## Drosophila melanogaster Protein catecholamines up (Catsup)

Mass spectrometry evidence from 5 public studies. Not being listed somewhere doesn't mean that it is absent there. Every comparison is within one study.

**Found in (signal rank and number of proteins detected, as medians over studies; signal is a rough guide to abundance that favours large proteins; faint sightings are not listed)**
  male accessory gland — no. 350 of 1500 (1 study)
  prepupa — no. 4600 of 6900 (1 study)

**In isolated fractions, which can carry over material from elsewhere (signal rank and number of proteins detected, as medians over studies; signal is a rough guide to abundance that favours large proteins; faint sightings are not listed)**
  Kc167 cells, nucleus — no. 1000 of 3600 (1 study)

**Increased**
  dissected guts of adult male Drosophila melanogaster | P. entomophila infection (6 h) vs uninfected | quantified only in male 6 h infected (n=5)
  dissected guts of adult male Drosophila melanogaster | P. entomophila infection (16 h) vs uninfected | quantified only in male 16 h infected (n=5)
  dissected guts of adult female Drosophila melanogaster | P. entomophila infection (16 h) vs uninfected | quantified only in female 16 h infected (n=5)

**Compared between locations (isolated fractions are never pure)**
  Drosophila melanogaster | jump muscle vs flight muscle | 2.2x higher (n=2)